**BPI1 domain-containing protein (CELE_F10D11.6), Caenorhabditis elegans**

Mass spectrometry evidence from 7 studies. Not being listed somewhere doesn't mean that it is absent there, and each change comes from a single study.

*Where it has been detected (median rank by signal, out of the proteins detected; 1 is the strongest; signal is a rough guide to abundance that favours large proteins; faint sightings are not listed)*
* young adult  #2300 of 5200 (2 studies, 1100 to 3400)
* whole body  #2500 of 5100 (2 studies, 2300 to 2600)
* whole organism  #3000 of 5300 (1 study)

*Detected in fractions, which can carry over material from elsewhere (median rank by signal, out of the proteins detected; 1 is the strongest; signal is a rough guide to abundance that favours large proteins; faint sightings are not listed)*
* whole animal, insoluble fraction  #1100 of 3900 (1 study)

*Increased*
* insoluble protein aggregates from Caenorhabditis elegans; day 6 vs day 0, wild type: 1.9-fold (n=3)
* whole Caenorhabditis elegans worms; ufd-3 mutant vs wild type: 1.9-fold (n=3)
* whole adult Caenorhabditis elegans worms at day 2; ptl-1(ok621) knockout vs wild type: 2-fold (n=3)

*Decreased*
* 1-day-old adult Caenorhabditis elegans wild-type worms; cisplatin (300 ug/ml, 6 h) vs untreated: 2.7-fold (n=4)
* 1-day-old adult Caenorhabditis elegans sek-1 mutant worms; cisplatin (300 ug/ml, 6 h) vs untreated, in sek-1 mutants: 2.2-fold (n=4)